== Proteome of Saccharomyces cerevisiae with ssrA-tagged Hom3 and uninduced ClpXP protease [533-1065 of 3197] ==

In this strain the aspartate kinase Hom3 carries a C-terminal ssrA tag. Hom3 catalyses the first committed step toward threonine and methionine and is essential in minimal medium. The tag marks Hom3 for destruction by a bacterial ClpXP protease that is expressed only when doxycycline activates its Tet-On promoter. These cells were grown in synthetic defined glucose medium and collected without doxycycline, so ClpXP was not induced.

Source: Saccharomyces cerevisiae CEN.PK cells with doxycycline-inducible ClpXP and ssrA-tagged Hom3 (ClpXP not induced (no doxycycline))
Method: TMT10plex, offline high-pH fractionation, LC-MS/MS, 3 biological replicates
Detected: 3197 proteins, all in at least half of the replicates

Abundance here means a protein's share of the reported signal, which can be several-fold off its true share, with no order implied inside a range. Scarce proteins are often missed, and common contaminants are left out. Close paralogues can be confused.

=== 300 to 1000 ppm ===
symbol,protein
ABP1,Actin-binding protein
ACF2,"Glucan endo-1,3-beta-D-glucosidase 2"
ADE1,Phosphoribosylaminoimidazole-succinocarboxamide synthase
ADH6,NADP-dependent alcohol dehydrogenase 6
ADP1,Probable ATP-dependent permease
AHA1,Hsp90 co-chaperone AHA1
ALO1,"D-arabinono-1,4-lactone oxidase"
APE3,Aminopeptidase Y
APL4,AP-1 complex subunit gamma-1
ARC40,Actin-related protein 2/3 complex subunit 1
ARF1,ADP-ribosylation factor 1
ARO8,Aromatic/aminoadipate aminotransferase 1
ATG27,Autophagy-related protein 27
ATP3,"ATP synthase subunit gamma, mitochondrial"
BAT1,"Branched-chain-amino-acid aminotransferase, mitochondrial"
BCP1,Protein BCP1
BET4,Geranylgeranyl transferase type-2 subunit alpha
BLM10,Proteasome activator BLM10
BMH1,Protein BMH1
BRE1,E3 ubiquitin-protein ligase BRE1
BUD22,Bud site selection protein 22
CAF16,CCR4-associated factor 16
CCT6,T-complex protein 1 subunit zeta
CDC25,Cell division control protein 25
CDC33,Eukaryotic translation initiation factor 4E
CDC48,Cell division control protein 48
CET1,mRNA-capping enzyme subunit beta
CHS1,Chitin synthase 1
CHS3,Chitin synthase 3
CIS3,Cell wall mannoprotein CIS3
CIT1,"Citrate synthase, mitochondrial"
CMK2,Calcium/calmodulin-dependent protein kinase II
CMS1,Protein CMS1
CNS1,Hsp70/Hsp90 co-chaperone CNS1
COX15,Heme A synthase COX15
CPT1,Cholinephosphotransferase 1
CRP1,Cruciform DNA-recognizing protein 1
CTS1,Endochitinase
CUB1,Cu(2+) suppressing and bleomycin sensitive protein 1
CWH43,Protein CWH43
CYS3,Cystathionine gamma-lyase
DBP7,ATP-dependent RNA helicase DBP7
DEF1,RNA polymerase II degradation factor 1
DHR2,Probable ATP-dependent RNA helicase DHR2
DIM1,Dimethyladenosine transferase
DIS3,Exosome complex exonuclease DIS3
DJP1,DnaJ-like protein 1
DNF1,Phospholipid-transporting ATPase DNF1
DOA1,Protein DOA1
DOP1,Protein DOP1
DOT5,Peroxiredoxin DOT5
DRS1,ATP-dependent RNA helicase DRS1
DUT1,Deoxyuridine 5'-triphosphate nucleotidohydrolase
EBP2,rRNA-processing protein EBP2
ECM1,Shuttling pre-60S factor ECM1
ECM14,Inactive metallocarboxypeptidase ECM14
EFM5,Protein-lysine N-methyltransferase EFM5
ELO3,Fatty acid elongase 3
EMP47,Protein EMP47
EMW1,Essential for maintenance of the cell wall protein 1
ENO1,Enolase 1
ENP2,Ribosome biogenesis protein ENP2
ENT3,Epsin-3
ENT5,Epsin-5
ERB1,Ribosome biogenesis protein ERB1
ERG1,Squalene epoxidase ERG1
ERG24,Delta(14)-sterol reductase ERG24
ERG25,C-4 methylsterol oxidase ERG25
ERG6,Sterol 24-C-methyltransferase ERG6
FAA4,Long-chain-fatty-acid--CoA ligase 4
FMP42,Protein FMP42
FPR3,Peptidyl-prolyl cis-trans isomerase
FTR1,Plasma membrane iron permease
GBP2,Serine/arginine (SR)-type shuttling mRNA binding protein GBP2
GCD10,tRNA (adenine(58)-N(1))-methyltransferase non-catalytic subunit TRM6
GDI1,Rab GDP-dissociation inhibitor
GPA1,Guanine nucleotide-binding protein alpha-1 subunit
GPT2,Glycerol-3-phosphate O-acyltransferase 2
GRE3,NADPH-dependent aldose reductase GRE3
GSH1,Glutamate--cysteine ligase
GUA1,GMP synthase [glutamine-hydrolyzing]
HCA4,ATP-dependent RNA helicase HCA4
HHO1,Histone H1
HLJ1,Protein HLJ1
HRR25,Casein kinase I homolog HRR25
HSP82,ATP-dependent molecular chaperone HSP82
HTA1,Histone H2A.1
HXK1,Hexokinase-1
IDH1,"Isocitrate dehydrogenase [NAD] subunit 1, mitochondrial"
IFA38,Very-long-chain 3-oxoacyl-CoA reductase
IKI3,Elongator complex protein 1
ILV2,"Acetolactate synthase catalytic subunit, mitochondrial"
IMP3,U3 small nucleolar ribonucleoprotein protein IMP3
INH1,"F(1)-ATPase inhibitor IF(1), mitochondrial"
ISW2,ISWI chromatin-remodeling complex ATPase ISW2
KAP123,Importin subunit beta-4
KRR1,KRR1 small subunit processome component
KTR1,"Alpha-1,2 mannosyltransferase KTR1"
LAA1,AP-1 accessory protein LAA1
LAT1,"Dihydrolipoyllysine-residue acetyltransferase component of pyruvate dehydrogenase complex, mitochondrial"
LIP5,"Lipoyl synthase, mitochondrial"
LSG1,Large subunit GTPase 1
LSM4,LSM complex subunit LSM4
LYP1,Lysine-specific permease
LYS21,"Homocitrate synthase, mitochondrial"
LYS4,"Homoaconitase, mitochondrial"
MAK16,Protein MAK16
MAK21,Ribosome biogenesis protein MAK21
MCM3,DNA replication licensing factor MCM3
MES1,"Methionine--tRNA ligase, cytoplasmic"
MET18,DNA repair/transcription protein MET18/MMS19
MIC27,MICOS complex subunit MIC27
MNN1,"Alpha-1,3-mannosyltransferase MNN1"
MNP1,Large ribosomal subunit protein bL12m
MOD5,tRNA dimethylallyltransferase
MSH2,DNA mismatch repair protein MSH2
MSN5,Protein MSN5
MYO4,Myosin-4
NAN1,NET1-associated nuclear protein 1
NDC1,Nucleoporin NDC1
NHP2,H/ACA ribonucleoprotein complex subunit NHP2
NHP6B,Non-histone chromosomal protein 6B
NMA111,Pro-apoptotic serine protease NMA111
NMD2,Nonsense-mediated mRNA decay protein 2
NMD3,60S ribosomal export protein NMD3
NOP2,25S rRNA (cytosine(2870)-C(5))-methyltransferase
NOP8,60S ribosome subunit biogenesis protein NOP8
NOT3,General negative regulator of transcription subunit 3
NPA3,GPN-loop GTPase 1
NUP192,Nucleoporin NUP192
OAC1,Mitochondrial oxaloacetate transport protein
OXP1,5-oxoprolinase
PAN1,Actin cytoskeleton-regulatory complex protein PAN1
PDI1,Protein disulfide-isomerase
PDR5,Pleiotropic ABC efflux transporter of multiple drugs
PDS5,Sister chromatid cohesion protein PDS5
PET123,Small ribosomal subunit protein mS26
PEX25,Peroxisomal membrane protein PEX25
PGM1,Phosphoglucomutase 1
PIS1,CDP-diacylglycerol--inositol 3-phosphatidyltransferase
PMT1,Dolichyl-phosphate-mannose--protein mannosyltransferase 1
PMT4,Dolichyl-phosphate-mannose--protein mannosyltransferase 4
PRE2,Proteasome subunit beta type-5
PRE3,Proteasome subunit beta type-1
PRE4,Proteasome subunit beta type-7
PRE9,Proteasome subunit alpha type-3
PSA1,Mannose-1-phosphate guanyltransferase
PUP1,Proteasome subunit beta type-2
PWP2,Periodic tryptophan protein 2
RET1,DNA-directed RNA polymerase III subunit RPC2
RFC2,Replication factor C subunit 2
RFC3,Replication factor C subunit 3
RGR1,Mediator of RNA polymerase II transcription subunit 14
RHO1,GTP-binding protein RHO1
RIM2,Mitochondrial pyrimidine nucleotide transporter RIM2
RNR2,Ribonucleoside-diphosphate reductase small chain 1
RPA34,DNA-directed RNA polymerase I subunit RPA34
RPF2,Ribosome biogenesis protein RPF2
RPL36B,Large ribosomal subunit protein eL36B
RPL8B,Large ribosomal subunit protein eL8B
RPN8,26S proteasome regulatory subunit RPN8
RPO31,DNA-directed RNA polymerase III subunit RPC1
RPT1,26S proteasome regulatory subunit 7 homolog
RSA4,Ribosome assembly protein 4
RSC8,Chromatin structure-remodeling complex protein RSC8
RSM23,Small ribosomal subunit protein mS29
RSM7,Small ribosomal subunit protein uS7m
RVB1,RuvB-like protein 1
RVB2,RuvB-like protein 2
RVS161,Reduced viability upon starvation protein 161
SAS10,Something about silencing protein 10
SDH5,"Succinate dehydrogenase assembly factor 2, mitochondrial"
SEC15,Exocyst complex component SEC15
SEC65,Signal recognition particle subunit SEC65
SEC66,Translocation protein SEC66
SEC8,Exocyst complex component SEC8
SEN1,Helicase SEN1
SFA1,S-(hydroxymethyl)glutathione dehydrogenase
SFH5,Phosphatidylinositol transfer protein SFH5
SKI2,Antiviral helicase SKI2
SKI3,Superkiller protein 3
SMC1,Structural maintenance of chromosomes protein 1
SMF3,Iron transporter SMF3
SNF1,Carbon catabolite-derepressing protein kinase
SNQ2,Protein SNQ2
SOD1,Superoxide dismutase [Cu-Zn]
SOF1,Protein SOF1
SPN1,Transcription factor SPN1
SRP40,Suppressor protein SRP40
SRP54,Signal recognition particle subunit SRP54
SRP68,Signal recognition particle subunit SRP68
SRP72,Signal recognition particle subunit SRP72
SRV2,Adenylyl cyclase-associated protein
SSD1,Protein SSD1
STE13,Dipeptidyl aminopeptidase A
STT4,Phosphatidylinositol 4-kinase STT4
TAF14,Transcription initiation factor TFIID subunit 14
TAF6,SAGA complex/transcription factor TFIID complex subunit TAF6
TAN1,tRNA acetyltransferase TAN1
TBF1,Protein TBF1
TCB1,Tricalbin-1
THR1,Homoserine kinase
TMA20,Translation machinery-associated protein 20
TOM70,Mitochondrial import receptor subunit TOM70
TPA1,"Prolyl 3,4-dihydroxylase TPA1"
TPS3,Trehalose synthase complex regulatory subunit TPS3
TRM3,tRNA (guanosine(18)-2'-O)-methyltransferase
TRM732,tRNA (32-2'-O)-methyltransferase regulator TRM732
TRM82,tRNA (guanine-N(7)-)-methyltransferase non-catalytic subunit TRM82
TRP2,Anthranilate synthase component 1
TSC13,Very-long-chain enoyl-CoA reductase
TSR1,Ribosome biogenesis protein TSR1
TUF1,"Elongation factor Tu, mitochondrial"
TY2B-LR1,Transposon Ty2-LR1 Gag-Pol polyprotein
UBP2,Ubiquitin carboxyl-terminal hydrolase 2
UBX7,UBX domain-containing protein 7
URA5,Orotate phosphoribosyltransferase 1
URB2,Nucleolar pre-ribosomal-associated protein 2
UTP15,U3 small nucleolar RNA-associated protein 15
UTP21,U3 small nucleolar RNA-associated protein 21
UTP25,U3 small nucleolar RNA-associated protein 25
UTP8,U3 small nucleolar RNA-associated protein 8
VID27,Vacuolar import and degradation protein 27
VMA2,V-type proton ATPase subunit B
VPS16,Vacuolar protein sorting-associated protein 16
VPS17,Vacuolar protein sorting-associated protein 17
VPS24,Vacuolar protein-sorting-associated protein 24
VTC1,Vacuolar transporter chaperone complex subunit 1
VTC2,Vacuolar transporter chaperone complex subunit 2
YCP4,Flavoprotein-like protein YCP4
YDR248C,Probable gluconokinase
YGR111W,Uncharacterized protein YGR111W
YGR130C,Uncharacterized protein YGR130C
YKR018C,IML2-like protein YKR018C
YLH47,"LETM1 domain-containing protein YLH47, mitochondrial"
YLR225C,Uncharacterized SVF1-like protein YLR225C
YME2,Mitochondrial escape protein 2
YML131W,Uncharacterized membrane protein YML131W
YNK1,Nucleoside diphosphate kinase
YNL040W,Putative alanyl-tRNA editing protein alaX
YOL098C,Uncharacterized protein YOL098C

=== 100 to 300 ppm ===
gene,name
AAP1,Alanine/arginine aminopeptidase
AAT1,"Aspartate aminotransferase, mitochondrial"
ABP140,tRNA(Thr) (cytosine(32)-N(3))-methyltransferase
ACT1,Actin
ADE2,Phosphoribosylaminoimidazole carboxylase
ADE6,Phosphoribosylformylglycinamidine synthase
AIM21,Altered inheritance of mitochondria protein 21
ALD4,"Potassium-activated aldehyde dehydrogenase, mitochondrial"
AMS1,Alpha-mannosidase
APE1,Vacuolar aminopeptidase 1
APE2,"Aminopeptidase 2, mitochondrial"
APE4,Aspartyl aminopeptidase 4
APL5,AP-3 complex subunit delta
APL6,AP-3 complex subunit beta
APN1,Apurinic-apyrimidinic endonuclease 1
ARB1,ABC transporter ATP-binding protein ARB1
ARO3,"Phospho-2-dehydro-3-deoxyheptonate aldolase, phenylalanine-inhibited"
ARO7,Chorismate mutase
ARP5,Actin-related protein 5
ARX1,Probable metalloprotease ARX1
ATM1,"Iron-sulfur clusters transporter ATM1, mitochondrial"
ATP5,"ATP synthase subunit 5, mitochondrial"
ATP7,"ATP synthase subunit d, mitochondrial"
AYR1,NADPH-dependent 1-acyldihydroxyacetone phosphate reductase
BDH1,"(R,R)-butanediol dehydrogenase"
BEM2,GTPase-activating protein BEM2/IPL2
BGL2,"Glucan 1,3-beta-glucosidase"
BRR2,Pre-mRNA-splicing helicase BRR2
BUD2,Inhibitory regulator protein BUD2/CLA2
BUD20,Bud site selection protein 20
CBF1,Centromere-binding protein 1
CBR1,NADH-cytochrome b5 reductase 1
CCR4,CCR4-Not complex 3'-5'-exoribonuclease subunit Ccr4
CCT8,T-complex protein 1 subunit theta
CDC53,Cell division control protein 53
CDS1,Phosphatidate cytidylyltransferase
CEX1,Cytoplasmic export protein 1
CFT1,Protein CFT1
CKI1,Choline kinase
CLC1,Clathrin light chain
COG3,Conserved oligomeric Golgi complex subunit 3
CPR3,"Peptidyl-prolyl cis-trans isomerase C, mitochondrial"
CRN1,Coronin-like protein
CSE1,Importin alpha re-exporter
CSN12,Cop9 signalosome complex subunit 12
CSR1,Phosphatidylinositol transfer protein CSR1
CST26,2-acyl-1-lysophosphatidylinositol acyltransferase
CUE5,Ubiquitin-binding protein CUE5
CUS1,Cold sensitive U2 snRNA suppressor 1
DEG1,tRNA pseudouridine(38/39) synthase
DHH1,ATP-dependent RNA helicase DHH1
DIC1,Mitochondrial dicarboxylate transporter
DNM1,Dynamin-related protein DNM1
DOM34,Protein DOM34
DPH5,Diphthine methyl ester synthase
DST1,Transcription elongation factor S-II
DUS1,tRNA-dihydrouridine(16/17) synthase [NAD(P)(+)]
DUS3,tRNA-dihydrouridine(47) synthase [NAD(P)(+)]
EAF3,Chromatin modification-related protein EAF3
EFM1,Protein-lysine N-methyltransferase EFM1
EFR3,Protein EFR3
EHT1,Medium-chain fatty acid ethyl ester synthase/esterase 2
ELF1,Transcription elongation factor 1
ELO2,Fatty acid elongase 2
EMP24,Endosomal protein P24B
ENB1,Siderophore iron transporter ENB1
END3,Actin cytoskeleton-regulatory complex protein END3
ERG11,Lanosterol 14-alpha demethylase CYP51
ERG27,3-keto-steroid reductase ERG27
ERG4,Delta(24(24(1)))-sterol reductase ERG4
ERP1,Protein ERP1
ERP3,Protein ERP3
ERV29,ER-derived vesicles protein ERV29
ESS1,Peptidyl-prolyl cis-trans isomerase ESS1
FES1,Hsp70 nucleotide exchange factor FES1
FET3,Iron transport multicopper oxidase FET3
FMP27,"Protein FMP27, mitochondrial"
FRD1,Fumarate reductase 1
FRE1,Ferric/cupric reductase transmembrane component 1
FSF1,Sideroflexin FSF1
FTH1,Iron transporter FTH1
FUN30,ATP-dependent helicase FUN30
FUR1,Uracil phosphoribosyltransferase
GAR1,H/ACA ribonucleoprotein complex subunit GAR1
GAS5,"1,3-beta-glucanosyltransferase GAS5"
GCD2,Translation initiation factor eIF2B subunit delta
GCN2,eIF-2-alpha kinase GCN2
GEA1,ARF guanine-nucleotide exchange factor 1
GEA2,ARF guanine-nucleotide exchange factor 2
GET4,Golgi to ER traffic protein 4
GGA2,ADP-ribosylation factor-binding protein GGA2
GUK1,Guanylate kinase
HAM1,Inosine triphosphate pyrophosphatase
HEM12,Uroporphyrinogen decarboxylase
HFD1,Fatty aldehyde dehydrogenase HFD1
HIS5,Histidinol-phosphate aminotransferase
HIS7,Imidazole glycerol phosphate synthase hisHF
HPA3,D-amino-acid N-acetyltransferase HPA3
HXT1,Low-affinity glucose transporter HXT1
IMG1,Large ribosomal subunit protein bL19m
IMG2,Large ribosomal subunit protein mL49
IMH1,Golgin IMH1
INP53,Polyphosphatidylinositol phosphatase INP53
ITR1,Myo-inositol transporter 1
KGD1,"2-oxoglutarate dehydrogenase, mitochondrial"
KTI12,Protein KTI12
KTR3,Probable mannosyltransferase KTR3
LAG1,Ceramide synthase LAG1
LCB2,Serine palmitoyltransferase 2
LCL2,Long chronological lifespan protein 2
LEC1,PX domain-containing protein LEC1
LEU2,3-isopropylmalate dehydrogenase
LHP1,La protein homolog
LHS1,Heat shock protein 70 homolog LHS1
LYS9,"Saccharopine dehydrogenase [NADP(+), L-glutamate-forming]"
MAK10,"N-alpha-acetyltransferase 35, NatC auxiliary subunit"
MCM2,DNA replication licensing factor MCM2
MCX1,"ATP-dependent clpX-like chaperone, mitochondrial"
MDH3,"Malate dehydrogenase, peroxisomal"
MDJ1,"DnaJ homolog 1, mitochondrial"
MDL2,"ATP-dependent permease MDL2, mitochondrial"
MGM1,"Dynamin-like GTPase MGM1, mitochondrial"
MGM101,Mitochondrial genome maintenance protein MGM101
MHR1,Large ribosomal subunit protein mL67
MPD2,Protein disulfide isomerase MPD2
MRD1,Multiple RNA-binding domain-containing protein 1
MRI1,Methylthioribose-1-phosphate isomerase
MRP7,Large ribosomal subunit protein bL27m
MRPL16,Large ribosomal subunit protein uL16m
MRPL22,Large ribosomal subunit protein uL22m
MRPL25,Large ribosomal subunit protein mL59
MRPL33,Large ribosomal subunit protein uL30m
MRPL35,Large ribosomal subunit protein mL38
MRPS35,Small ribosomal subunit protein mS45
MRPS5,Small ribosomal subunit protein uS5m
MSC6,"Meiotic sister-chromatid recombination protein 6, mitochondrial"
MUP1,High-affinity methionine permease
NAT2,Putative N-terminal acetyltransferase 2
NCA2,Nuclear control of ATPase protein 2
NCR1,NPC intracellular sterol transporter 1-related protein 1
NFS1,"Cysteine desulfurase, mitochondrial"
NGL2,RNA exonuclease NGL2
NIP7,60S ribosome subunit biogenesis protein NIP7
NMD5,Nonsense-mediated mRNA decay protein 5
NOC3,Nucleolar complex-associated protein 3
NOP15,Ribosome biogenesis protein 15
NOP53,Ribosome biogenesis protein NOP53
NTE1,Lysophospholipase NTE1
NUP145,Nucleoporin NUP145
NUP157,Nucleoporin NUP157
NUP170,Nucleoporin NUP170
OM45,Mitochondrial outer membrane protein OM45
OPI3,Phosphatidyl-N-methylethanolamine N-methyltransferase
OST3,Dolichyl-diphosphooligosaccharide--protein glycosyltransferase subunit 3
OXA1,Mitochondrial inner membrane protein OXA1
PAM16,Mitochondrial import inner membrane translocase subunit TIM16
PBP1,PAB1-binding protein 1
PDC2,Protein PDC2
PDR16,Phosphatidylinositol transfer protein PDR16
PDX3,Pyridoxamine 5'-phosphate oxidase
PEP1,Vacuolar protein sorting/targeting protein VPS10
PEX11,Peroxisomal membrane protein PMP27
PEX3,Peroxisomal biogenesis factor 3
PGA3,Plasma membrane-associated coenzyme Q6 reductase PGA3
PHO86,Inorganic phosphate transporter PHO86
PNO1,Pre-rRNA-processing protein PNO1
POL2,DNA polymerase epsilon catalytic subunit A
PPX1,Polyphosphatase
PRE6,Proteasome subunit alpha type-4
PRI1,DNA primase small subunit
PRX1,"Peroxiredoxin PRX1, mitochondrial"
PTA1,Pre-tRNA-processing protein PTA1
PUF3,mRNA-binding protein PUF3
PUP2,Proteasome subunit alpha type-5
QCR2,"Cytochrome b-c1 complex subunit 2, mitochondrial"
RAD23,UV excision repair protein RAD23
RAD52,DNA repair and recombination protein RAD52
RBG1,Ribosome-interacting GTPase 1
RBG2,Ribosome-interacting GTPase 2
RCF2,"Respiratory supercomplex factor 2, mitochondrial"
RDH54,DNA repair and recombination protein RDH54
REP1,Partitioning protein REP1
RER1,Protein RER1
RET2,Coatomer subunit delta
RIC1,Guanine nucleotide exchange factor subunit RIC1
RIX1,Pre-rRNA-processing protein RIX1
RKI1,Ribose-5-phosphate isomerase
RNQ1,[PIN+] prion protein RNQ1
RNR4,Ribonucleoside-diphosphate reductase small chain 2
RPF1,Ribosome production factor 1
RPL40A,Ubiquitin-ribosomal protein eL40A fusion protein
RPN9,26S proteasome regulatory subunit RPN9
RPO41,"DNA-directed RNA polymerase, mitochondrial"
RPT4,26S proteasome subunit RPT4
RPT5,26S proteasome regulatory subunit 6A
RRF1,"Ribosome-recycling factor, mitochondrial"
RRP1,Ribosomal RNA-processing protein 1
RRP15,Ribosomal RNA-processing protein 15
RRP17,Ribosomal RNA-processing protein 17
RRS1,Regulator of ribosome biosynthesis
RSC58,Chromatin structure-remodeling complex protein RSC58
RSM18,Small ribosomal subunit protein bS18m
RSP5,E3 ubiquitin-protein ligase RSP5
RTF1,RNA polymerase-associated protein RTF1
SAC1,Phosphatidylinositol-3-phosphatase SAC1
SAM1,S-adenosylmethionine synthase 1
SAM3,S-adenosylmethionine permease SAM3
SBH1,Protein transport protein SBH1
SCW10,Probable family 17 glucosidase SCW10
SCW4,Probable family 17 glucosidase SCW4
SEC1,Protein transport protein SEC1
SEC12,Guanine nucleotide-exchange factor SEC12
SEC14,SEC14 cytosolic factor
SEC16,COPII coat assembly protein SEC16
SEC31,Protein transport protein SEC31
SEC5,Exocyst complex component SEC5
SEC62,Translocation protein SEC62
SED4,Putative guanine nucleotide-exchange factor SED4
SER2,Phosphoserine phosphatase
SGT2,Small glutamine-rich tetratricopeptide repeat-containing protein 2
SGV1,Serine/threonine-protein kinase BUR1
SIM1,Probable secreted beta-glucosidase SIM1
SIN3,Transcriptional regulatory protein SIN3
SKI8,Antiviral protein SKI8
SLX9,Ribosome biogenesis protein SLX9
SMC2,Structural maintenance of chromosomes protein 2
SOD2,"Superoxide dismutase [Mn], mitochondrial"
SPC2,Signal peptidase complex subunit 2
SPC3,Signal peptidase complex subunit 3
SPE3,Spermidine synthase SPE3
SRC1,Inner nuclear membrane protein SRC1
SRO7,Lethal(2) giant larvae protein homolog SRO7
SSE2,Heat shock protein homolog SSE2
SST2,Protein SST2
SVP26,Protein SVP26
SWI1,SWI/SNF chromatin-remodeling complex subunit SWI1
TAF2,Transcription initiation factor TFIID subunit 2
TAO3,Cell morphogenesis protein PAG1
TCB2,Tricalbin-2
TCD1,tRNA threonylcarbamoyladenosine dehydratase 1
TCD2,tRNA threonylcarbamoyladenosine dehydratase 2
TFC4,Transcription factor tau 131 kDa subunit
TIM50,Mitochondrial import inner membrane translocase subunit TIM50
TMA108,Protein TMA108
TMA64,Translation machinery-associated protein 64
TOH1,"Probable circularly permuted 1,3-beta-glucanase YJL171C"
TPS2,Trehalose-phosphatase
TRM10,tRNA (guanine(9)-N1)-methyltransferase
TRM5,tRNA (guanine(37)-N(1))-methyltransferase
TRM7,tRNA (cytidine(32)/guanosine(34)-2'-O)-methyltransferase
TRM8,tRNA (guanine-N(7)-)-methyltransferase
TYW1,S-adenosyl-L-methionine-dependent tRNA 4-demethylwyosine synthase
UBP1,Ubiquitin carboxyl-terminal hydrolase 1
UBR1,E3 ubiquitin-protein ligase UBR1
UBX3,UBX domain-containing protein 3
UGA1,4-aminobutyrate aminotransferase
UGP1,UTP--glucose-1-phosphate uridylyltransferase
USO1,Intracellular protein transport protein USO1
UTP11,U3 small nucleolar RNA-associated protein 11
UTP5,U3 small nucleolar RNA-associated protein 5
UTP9,U3 small nucleolar RNA-associated protein 9
UTR2,Congo red hypersensitive protein 2
VAN1,Mannan polymerase I complex VAN1 subunit
VBA1,Vacuolar basic amino acid transporter 1
VBA4,Vacuolar basic amino acid transporter 4
VMA5,V-type proton ATPase subunit C
VPS13,Intermembrane lipid transfer protein VPS13
VPS27,Vacuolar protein sorting-associated protein 27
VPS4,Vacuolar protein sorting-associated protein 4
VPS54,Vacuolar protein sorting-associated protein 54
VPS9,Vacuolar protein sorting-associated protein 9
WTM1,Transcriptional modulator WTM1
YBL055C,Deoxyribonuclease Tat-D
YCR090C,UPF0587 protein YCR090C
YDL086W,Putative carboxymethylenebutenolidase
YET1,Endoplasmic reticulum transmembrane protein 1
YGR026W,Uncharacterized membrane protein YGR026W
YHR020W,Putative proline--tRNA ligase YHR020W
YIL108W,Putative zinc metalloproteinase YIL108W
YKL100C,Probable intramembrane protease YKL100C
YLR108C,BTB/POZ domain-containing protein YLR108C
YLR419W,Putative ATP-dependent RNA helicase YLR419W
YMC1,Mitochondrial glycine transporter YMC1
YMC2,"Carrier protein YMC2, mitochondrial"
YMR099C,Glucose-6-phosphate 1-epimerase
YNL115C,Uncharacterized vacuolar membrane protein YNL115C
YNL320W,Uncharacterized membrane protein YNL320W
YNR021W,UPF0674 endoplasmic reticulum membrane protein YNR021W
YOR1,Oligomycin resistance ATP-dependent permease YOR1
YPR148C,Uncharacterized protein YPR148C
YRA2,RNA annealing protein YRA2
YRB1,Ran-specific GTPase-activating protein 1